UBE2J1, Ubiquitin conjugating enzyme E2 J1, Bos taurus

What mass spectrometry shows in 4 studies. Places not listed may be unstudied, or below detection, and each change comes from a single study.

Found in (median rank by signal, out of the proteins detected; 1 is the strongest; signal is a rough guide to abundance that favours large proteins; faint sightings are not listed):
myoblasts [rank 680 of 4800 (1 study)]
submandibular gland [rank 1400 of 3100 (1 study)]
sperm [rank 1400 of 2500 (1 study)]
MDBK cells (Bos taurus with Caprine alphaherpesvirus 1) [rank 2200 of 3100 (1 study)]

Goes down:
conventional differentiation medium vs undifferentiated myoblasts in myoblast medium, in primary bovine myoblast lines derived from skeletal muscle and expanded in culture: 2.2× (n=2)